Title: Chlamydomonas reinhardtii FAP103 – Nucleoside diphosphate kinase

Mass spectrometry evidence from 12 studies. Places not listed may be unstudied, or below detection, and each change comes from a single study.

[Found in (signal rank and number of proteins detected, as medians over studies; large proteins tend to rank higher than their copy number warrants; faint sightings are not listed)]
cultured cells	#110 of 1900 (9 studies, middle half 98 to 170)

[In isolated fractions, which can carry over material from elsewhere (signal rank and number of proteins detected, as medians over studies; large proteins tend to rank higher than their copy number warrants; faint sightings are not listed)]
cultured cells, culture medium	#45 of 690 (1 study)
cilia	#59 of 940 (1 study)
flagella, membrane and matrix	#110 of 560 (1 study)
cultured cells, extracellular vesicles	#380 of 1400 (1 study)